== eif2ak3.S – Eukaryotic translation initiation factor 2-alpha kinase 3 isoform X1 in Xenopus laevis ==

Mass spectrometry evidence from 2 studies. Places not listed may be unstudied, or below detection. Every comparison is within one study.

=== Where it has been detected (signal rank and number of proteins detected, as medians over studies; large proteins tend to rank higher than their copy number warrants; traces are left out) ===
  oocytes  #620 of 5100 (1 study)

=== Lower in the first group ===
  dexamethasone (48 h) vs not induced [Xenopus laevis A6-MCI kidney epithelial cells (inducible Multicilin)]: 1.9× (n=3)
  dexamethasone (72 h) vs not induced [Xenopus laevis A6-MCI kidney epithelial cells (inducible Multicilin)]: 2× (n=3)